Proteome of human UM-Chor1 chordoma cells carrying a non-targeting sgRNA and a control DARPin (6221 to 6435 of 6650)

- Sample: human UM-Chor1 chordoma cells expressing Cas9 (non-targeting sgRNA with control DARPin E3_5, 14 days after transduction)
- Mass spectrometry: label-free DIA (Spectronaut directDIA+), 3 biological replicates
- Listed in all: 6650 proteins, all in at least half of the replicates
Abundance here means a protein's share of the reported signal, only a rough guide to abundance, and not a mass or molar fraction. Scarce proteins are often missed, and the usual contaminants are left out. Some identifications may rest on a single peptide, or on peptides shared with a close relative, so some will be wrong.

NDEL1 (Nuclear distribution protein nudE-like 1): 1.2 ppm; SP3 (Transcription factor Sp3): 1.2 ppm; ANTXR2 (Anthrax toxin receptor 2): 1.2 ppm; ERCC6 (DNA excision repair protein ERCC-6): 1.2 ppm; MAFG (Transcription factor MafG): 1.2 ppm; MED4 (Mediator of RNA polymerase II transcription subunit 4): 1.2 ppm; FZD8 (Frizzled-8): 1.2 ppm; PNKD (Probable thioesterase PNKD): 1.2 ppm; PRSS50 (Probable threonine protease PRSS50): 1.2 ppm.
LIFR (Leukemia inhibitory factor receptor): 1.2 ppm; DCAF16 (DDB1- and CUL4-associated factor 16): 1.2 ppm; APLP2 (Amyloid beta precursor like protein 2): 1.1 ppm; MOSPD1 (Motile sperm domain-containing protein 1): 1.1 ppm; TMEM131 (Transmembrane protein 131): 1.1 ppm; ABHD4 ((Lyso)-N-acylphosphatidylethanolamine lipase): 1.1 ppm; RRN3 (RNA polymerase I-specific transcription initiation factor RRN3): 1.1 ppm; SRD5A1 (3-oxo-5-alpha-steroid 4-dehydrogenase 1): 1.1 ppm; RUNX3/RUNX2 (Runt-related transcription factor 3): 1.1 ppm.
NFATC2IP (NFATC2-interacting protein): 1.1 ppm; UBA52 (Ubiquitin-ribosomal protein eL40 fusion protein): 1.1 ppm; PITPNM2 (Membrane-associated phosphatidylinositol transfer protein 2): 1.1 ppm; USP35 (Ubiquitin carboxyl-terminal hydrolase 35): 1.1 ppm; CBX4 (E3 SUMO-protein ligase CBX4): 1.1 ppm; LIPT1 (Lipoyl amidotransferase LIPT1, mitochondrial): 1.1 ppm; STRADB (STE20-related kinase adapter protein beta): 1.1 ppm; SLC35F5 (Solute carrier family 35 member F5): 1.1 ppm; SLC35C2 (Solute carrier family 35 member C2): 1.1 ppm.
UBXN2A (UBX domain-containing protein 2A): 1.1 ppm; C1orf115 (Required for drug-induced death protein 1): 1.1 ppm; HIRIP3 (HIRA-interacting protein 3): 1.1 ppm; HAUS5 (HAUS augmin-like complex subunit 5): 1.1 ppm; ZNF281 (Zinc finger protein 281): 1.1 ppm; MTFR1L (Mitochondrial fission regulator 1-like): 1.1 ppm; PLXDC2 (Plexin domain-containing protein 2): 1.1 ppm; SLC6A6 (Sodium- and chloride-dependent taurine transporter): 1.1 ppm; NDUFAF8 (NADH dehydrogenase [ubiquinone] 1 alpha subcomplex assembly factor 8): 1.1 ppm.
ATP6V1E2 (V-type proton ATPase subunit E 2): 1.1 ppm; ZNF66 (Zinc finger protein 66): 1.1 ppm; TOX4 (TOX high mobility group box family member 4): 1.1 ppm; KPTN (KICSTOR complex protein kaptin): 1.1 ppm; RAD51C (DNA repair protein RAD51 homolog 3): 1 ppm; C9orf72 (Guanine nucleotide exchange factor C9orf72): 1 ppm; FLYWCH1 (FLYWCH-type zinc finger-containing protein 1): 1 ppm; USP22 (Ubiquitin carboxyl-terminal hydrolase 22): 1 ppm; ALKBH1 (Nucleic acid dioxygenase ALKBH1): 1 ppm.
TDRD3 (Tudor domain-containing protein 3): 1 ppm; APOL1 (Apolipoprotein L1): 1 ppm; TMPPE (Transmembrane protein with metallophosphoesterase domain): 1 ppm; WASHC3 (WASH complex subunit 3): 1 ppm; CCNC (Cyclin-C): 1 ppm; TMEM201 (Transmembrane protein 201): 1 ppm; FUNDC1 (FUN14 domain-containing protein 1): 1 ppm; TLCD1 (TLC domain-containing protein 1): 1 ppm; YIPF2 (Protein YIPF2): 0.99 ppm.
IL1RL1 (Interleukin-1 receptor-like 1): 0.99 ppm; USP33 (Ubiquitin carboxyl-terminal hydrolase 33): 0.99 ppm; PHIP (PH-interacting protein): 0.99 ppm; BOLA1 (BolA-like protein 1): 0.99 ppm; ATG4C (Cysteine protease ATG4C): 0.99 ppm; GPRIN1 (G protein-regulated inducer of neurite outgrowth 1): 0.98 ppm; USP12 (Ubiquitin carboxyl-terminal hydrolase 12): 0.98 ppm; SDHAF1 (Succinate dehydrogenase assembly factor 1, mitochondrial): 0.98 ppm; DDX60L (Probable ATP-dependent RNA helicase DDX60-like): 0.98 ppm.
CCBE1 (Collagen and calcium-binding EGF domain-containing protein 1): 0.97 ppm; ITGB8 (Integrin beta-8): 0.97 ppm; SRSF8 (Serine/arginine-rich splicing factor 8): 0.97 ppm; DENND4B (DENN domain-containing protein 4B): 0.96 ppm; TAF3 (Transcription initiation factor TFIID subunit 3): 0.96 ppm; ESRRA (Steroid hormone receptor ERR1): 0.96 ppm; FAM174A (Membrane protein FAM174A): 0.95 ppm; SNX19 (Sorting nexin-19): 0.95 ppm; RUBCN (Run domain Beclin-1-interacting and cysteine-rich domain-containing protein): 0.94 ppm.
BORCS6 (BLOC-1-related complex subunit 6): 0.94 ppm; ZNF654 (Zinc finger protein 654): 0.93 ppm; C1D (Nuclear nucleic acid-binding protein C1D): 0.93 ppm; CDK2AP1 (Cyclin-dependent kinase 2-associated protein 1): 0.93 ppm; BUD13 (BUD13 homolog): 0.93 ppm; TAF1C (TATA box-binding protein-associated factor RNA polymerase I subunit C): 0.93 ppm; GLCE (D-glucuronyl C5-epimerase): 0.93 ppm; DGLUCY (D-glutamate cyclase, mitochondrial): 0.92 ppm; DXO (Decapping and exoribonuclease protein): 0.92 ppm.
DSCC1 (Sister chromatid cohesion protein DCC1): 0.92 ppm; TCEA2 (Transcription elongation factor A protein 2): 0.92 ppm; SLC31A1 (High affinity copper uptake protein 1): 0.91 ppm; PLA2G12A (Group XIIA secretory phospholipase A2): 0.91 ppm; RIT1 (GTP-binding protein Rit1): 0.91 ppm; TARBP1 (tRNA (guanosine(18)-2'-O)-methyltransferase TARBP1): 0.91 ppm; PMS2 (Mismatch repair endonuclease PMS2): 0.91 ppm; SECISBP2L (Selenocysteine insertion sequence-binding protein 2-like): 0.9 ppm; TMEM208 (Transmembrane protein 208): 0.9 ppm.
TMA7 (Translation machinery-associated protein 7): 0.9 ppm; HVCN1 (Voltage-gated hydrogen channel 1): 0.9 ppm; STAT4 (Signal transducer and activator of transcription 4): 0.9 ppm; WASH6P (WAS protein family homolog 6): 0.89 ppm; ANKIB1 (Ankyrin repeat and IBR domain-containing protein 1): 0.89 ppm; APBB2 (Amyloid beta precursor protein binding family B member 2): 0.88 ppm; POGK (Pogo transposable element with KRAB domain): 0.88 ppm; QSER1 (Glutamine and serine-rich protein 1): 0.88 ppm; CIP2A (Protein CIP2A): 0.88 ppm.
CDKN1B (Cyclin-dependent kinase inhibitor 1B): 0.88 ppm; TIMM17B (Mitochondrial import inner membrane translocase subunit Tim17-B): 0.87 ppm; JMJD7 (Bifunctional peptidase and (3S)-lysyl hydroxylase JMJD7): 0.87 ppm; SLC2A8 (Solute carrier family 2, facilitated glucose transporter member 8): 0.87 ppm; COQ10B (Coenzyme Q-binding protein COQ10 homolog B, mitochondrial): 0.86 ppm; SLC36A4 (Neutral amino acid uniporter 4): 0.86 ppm; WASF3 (Actin-binding protein WASF3): 0.86 ppm; VPS26C (Vacuolar protein sorting-associated protein 26C): 0.85 ppm; RCOR1 (REST corepressor 1): 0.85 ppm.
SLC35D2 (Nucleotide sugar transporter SLC35D2): 0.85 ppm; TNFAIP1 (BTB/POZ domain-containing adapter for CUL3-mediated RhoA degradation protein 2): 0.85 ppm; PMS2P11 (Putative postmeiotic segregation increased 2-like protein 11): 0.84 ppm; TMEM151A (Transmembrane protein 151A): 0.84 ppm; SHROOM4 (Protein Shroom4): 0.84 ppm; CLYBL (Citramalyl-CoA lyase, mitochondrial): 0.84 ppm; PTPRD (Receptor-type tyrosine-protein phosphatase delta): 0.84 ppm; CBLL1 (E3 ubiquitin-protein ligase Hakai): 0.83 ppm; PASK (PAS domain-containing serine/threonine-protein kinase): 0.83 ppm.
ABCA2 (ATP-binding cassette sub-family A member 2): 0.83 ppm; INO80C (INO80 complex subunit C): 0.83 ppm; OARD1 (ADP-ribose glycohydrolase OARD1): 0.82 ppm; DAPK1 (Death-associated protein kinase 1): 0.82 ppm; SLC25A44 (Solute carrier family 25 member 44): 0.82 ppm; IRF7 (Interferon regulatory factor 7): 0.82 ppm; PMS1 (PMS1 protein homolog 1): 0.82 ppm; AGPAT4 (1-acyl-sn-glycerol-3-phosphate acyltransferase delta): 0.82 ppm; KLHL9 (Kelch-like protein 9): 0.81 ppm.
CIZ1 (Cip1-interacting zinc finger protein): 0.81 ppm; SLC39A6 (Zinc transporter ZIP6): 0.81 ppm; MAP3K21 (Mitogen-activated protein kinase kinase kinase 21): 0.8 ppm; AFTPH (Aftiphilin): 0.8 ppm; ZNF121 (Zinc finger protein 121): 0.8 ppm; ZNF451 (E3 SUMO-protein ligase ZNF451): 0.79 ppm; PEX10 (Peroxisome biogenesis factor 10): 0.79 ppm; HOMER2 (Homer protein homolog 2): 0.79 ppm; ALPK2 (Alpha-protein kinase 2): 0.79 ppm.
MPLKIP (M-phase-specific PLK1-interacting protein): 0.79 ppm; TMEM248 (Transmembrane protein 248): 0.79 ppm; UPP2 (Uridine phosphorylase 2): 0.78 ppm; APOBEC3D (DNA dC->dU-editing enzyme APOBEC-3D): 0.77 ppm; SELENOM (Selenoprotein M): 0.77 ppm; HMG20A (High mobility group protein 20A): 0.77 ppm; ZMAT2 (Zinc finger matrin-type protein 2): 0.77 ppm; RABEP1 (Rab GTPase-binding effector protein 1): 0.76 ppm; ALKBH7 (Alpha-ketoglutarate-dependent dioxygenase alkB homolog 7, mitochondrial): 0.75 ppm.
CFAP410 (Cilia- and flagella-associated protein 410): 0.75 ppm; SLC41A1 (Solute carrier family 41 member 1): 0.75 ppm; SLC25A52/SLC25A51 (Mitochondrial nicotinamide adenine dinucleotide transporter SLC25A52): 0.74 ppm; CDKN2A/CDKN2B (Cyclin-dependent kinase inhibitor 2A): 0.74 ppm; CCNT2 (Cyclin-T2): 0.73 ppm; KDM5A (Lysine-specific demethylase 5A): 0.72 ppm; PARP2 (Poly [ADP-ribose] polymerase 2): 0.72 ppm; OXTR (Oxytocin receptor): 0.72 ppm; LDHB (L-lactate dehydrogenase B chain): 0.72 ppm.
ARHGEF6 (Rho guanine nucleotide exchange factor 6): 0.71 ppm; MATN2 (Matrilin-2): 0.71 ppm; UBE2Q2 (Ubiquitin-conjugating enzyme E2 Q2): 0.71 ppm; CEP43 (Centrosomal protein 43): 0.7 ppm; SMUG1 (Single-strand selective monofunctional uracil DNA glycosylase): 0.7 ppm; CHTF8 (Chromosome transmission fidelity protein 8 homolog): 0.7 ppm; UBE2E2 (Ubiquitin-conjugating enzyme E2 E2): 0.7 ppm; MT-CO3 (Cytochrome c oxidase subunit 3): 0.7 ppm; PKD2 (Polycystin-2): 0.7 ppm.
FBXW11 (F-box/WD repeat-containing protein 11): 0.69 ppm; PPTC7 (Protein phosphatase PTC7 homolog): 0.69 ppm; MT-CO1 (Cytochrome c oxidase subunit 1): 0.69 ppm; CDC20 (Cell division cycle protein 20 homolog): 0.69 ppm; MED30 (Mediator of RNA polymerase II transcription subunit 30): 0.68 ppm; STARD5 (StAR-related lipid transfer protein 5): 0.68 ppm; SETDB1 (Histone-lysine N-methyltransferase SETDB1): 0.68 ppm; EVI5L (EVI5-like protein): 0.67 ppm; PPP1R2/PPP1R2B (Protein phosphatase inhibitor 2): 0.67 ppm.
NUPR1 (Nuclear protein 1): 0.67 ppm; C18orf32 (UPF0729 protein C18orf32): 0.67 ppm; TMEM181 (Transmembrane protein 181): 0.66 ppm; ATP13A3 (Polyamine-transporting ATPase 13A3): 0.66 ppm; MAZ (Myc-associated zinc finger protein): 0.66 ppm; RTN1 (Reticulon-1): 0.66 ppm; TUT1 (Speckle targeted PIP5K1A-regulated poly(A) polymerase): 0.66 ppm; OGFOD2 (2-oxoglutarate and iron-dependent oxygenase domain-containing protein 2): 0.65 ppm; MTERF4 (Transcription termination factor 4, mitochondrial): 0.63 ppm.
PRAME (Melanoma antigen preferentially expressed in tumors): 0.63 ppm; PPT2 (Lysosomal thioesterase PPT2): 0.62 ppm; WDR54 (WD repeat-containing protein 54): 0.62 ppm; DDX28 (Probable ATP-dependent RNA helicase DDX28): 0.62 ppm; BRD3 (Bromodomain-containing protein 3): 0.62 ppm; FOXC2 (Forkhead box protein C2): 0.61 ppm; RBM6 (RNA-binding protein 6): 0.61 ppm; RNF34 (E3 ubiquitin-protein ligase RNF34): 0.61 ppm; CLCN3 (H(+)/Cl(-) exchange transporter 3): 0.61 ppm.
NAGPA (N-acetylglucosamine-1-phosphodiester alpha-N-acetylglucosaminidase): 0.61 ppm; CORO1A (Coronin-1A): 0.6 ppm; CKS1B (Cyclin-dependent kinases regulatory subunit 1): 0.6 ppm; AVEN (Cell death regulator Aven): 0.59 ppm; ABHD17C (Alpha/beta hydrolase domain-containing protein 17C): 0.59 ppm; CIAO3 (Cytosolic iron-sulfur assembly component 3): 0.58 ppm; SPG11 (Spatacsin): 0.58 ppm; USP6NL (USP6 N-terminal-like protein): 0.58 ppm; RAB11FIP2 (Rab11 family-interacting protein 2): 0.58 ppm.
WASHC2C (WASH complex subunit 2C): 0.58 ppm; ZNF579 (Zinc finger protein 579): 0.57 ppm; QSOX1 (Sulfhydryl oxidase 1): 0.57 ppm; NEK3 (Serine/threonine-protein kinase Nek3): 0.57 ppm; GDPGP1 (GDP-D-glucose phosphorylase 1): 0.57 ppm; NRDE2 (Nuclear exosome regulator NRDE2): 0.57 ppm; ZSCAN26 (Zinc finger and SCAN domain-containing protein 26): 0.57 ppm; SLC25A26 (Mitochondrial S-adenosylmethionine carrier protein): 0.57 ppm; BMPR1A (Bone morphogenetic protein receptor type-1A): 0.57 ppm.
PRICKLE3 (Prickle planar cell polarity protein 3): 0.57 ppm; ATP11B (Phospholipid-transporting ATPase IF): 0.57 ppm; SMAD5 (Mothers against decapentaplegic homolog 5): 0.57 ppm; MARCHF7 (E3 ubiquitin-protein ligase MARCHF7): 0.57 ppm; SLC39A9 (Zinc transporter ZIP9): 0.56 ppm; CERS4 (Ceramide synthase 4): 0.56 ppm; CGNL1 (Cingulin-like protein 1): 0.56 ppm; STK17B (Serine/threonine-protein kinase 17B): 0.56 ppm.